# NDRG4 (NDRG family member 4), Sus scrofa

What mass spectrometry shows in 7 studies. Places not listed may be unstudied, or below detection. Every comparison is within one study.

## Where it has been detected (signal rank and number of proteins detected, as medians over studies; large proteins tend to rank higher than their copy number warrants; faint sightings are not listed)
  caudate nucleus	no. 790 of 5100 (1 study)
  cerebral cortex	no. 750 of 4600 (1 study)
  left ventricle	no. 850 of 5000 (1 study)
  right ventricle	no. 1000 of 5000 (1 study)
  left atrium	no. 1100 of 5200 (1 study)
  heart left ventricle	no. 740 of 2400 (2 studies, 710 to 760)
  right atrium	no. 1300 of 5200 (1 study)
  heart	no. 1300 of 2400 (1 study)
  pituitary gland	no. 3500 of 6400 (1 study)
  anterior pituitary cells	no. 4400 of 6400 (1 study)